Aqueous humor proteins in human bullous keratopathy from corneal endothelial dysfunction versus cataract patients

Corneal endothelial cells pump fluid out of the cornea; when they fail, the cornea swells and develops blisters (bullous keratopathy). Aqueous humor, which bathes the endothelium, was taken from such patients during endothelial keratoplasty and compared with aqueous humor from cataract surgery patients. Samples were depleted of abundant proteins and measured individually by data-independent acquisition mass spectrometry.

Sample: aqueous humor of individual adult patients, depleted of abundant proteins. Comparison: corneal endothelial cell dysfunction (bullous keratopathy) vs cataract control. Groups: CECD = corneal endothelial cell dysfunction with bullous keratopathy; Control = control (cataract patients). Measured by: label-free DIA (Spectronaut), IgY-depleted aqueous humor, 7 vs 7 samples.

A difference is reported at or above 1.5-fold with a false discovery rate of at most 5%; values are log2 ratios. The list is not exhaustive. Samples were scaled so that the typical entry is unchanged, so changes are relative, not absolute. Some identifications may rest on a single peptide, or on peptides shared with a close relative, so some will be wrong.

Of 556 proteins tested, 1 was higher and 2 lower in “CECD” than in “Control”.

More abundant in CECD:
gene	protein	log2 fold change	consistent replicates
KERA	Keratocan	+2.0	6/6

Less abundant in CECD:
gene	description	log2 fold change	consistent replicates
ARG1	Arginase-1	-2.5	5/5
IGHV1-2	Immunoglobulin heavy variable 1-2	-1.3	7/7

Keratocan, a keratan sulfate proteoglycan characteristic of the corneal stroma, is higher in the fluid from dysfunctional corneas, consistent with stromal material reaching the anterior chamber of a swollen cornea. Arginase-1, which is abundant in neutrophils and red blood cells, is lower, so differences in blood or inflammatory cell content could contribute. The controls are cataract patients rather than healthy eyes.